Title: Cavia porcellus YIPF5 – Protein YIPF

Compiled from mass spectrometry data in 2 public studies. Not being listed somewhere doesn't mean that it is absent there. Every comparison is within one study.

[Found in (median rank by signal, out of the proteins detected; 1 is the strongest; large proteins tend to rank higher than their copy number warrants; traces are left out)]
* choroid [rank 4100 of 6700 (1 study)]
* retina [rank 4300 of 6600 (1 study)]

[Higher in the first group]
* left ventricle free wall of guinea pig hearts; aortic constriction plus isoproterenol heart failure vs sham control: 1.5-fold (n=4)